== BP3755 (Outer membrane protein) in Bordetella pertussis ==

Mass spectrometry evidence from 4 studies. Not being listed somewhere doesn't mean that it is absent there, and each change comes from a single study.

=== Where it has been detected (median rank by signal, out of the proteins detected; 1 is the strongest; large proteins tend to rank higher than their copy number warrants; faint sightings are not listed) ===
- cultured cells [rank 890 of 1900 (2 studies, 200 to 1600)]

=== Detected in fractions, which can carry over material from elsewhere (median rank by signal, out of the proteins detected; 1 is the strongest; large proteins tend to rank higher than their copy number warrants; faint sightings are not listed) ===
- cultured cells, culture medium [rank 200 of 710 (1 study)]

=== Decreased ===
- Bordetella pertussis Tohama I cultured in Steiner-Scholte medium | hfq deletion vs wild type, both in iron-replete medium | quantified only in WT iron-replete (n=4)
- Bordetella pertussis Tohama I cultured in Steiner-Scholte medium | iron-depleted vs iron-replete medium, wild type | quantified only in WT iron-replete (n=4)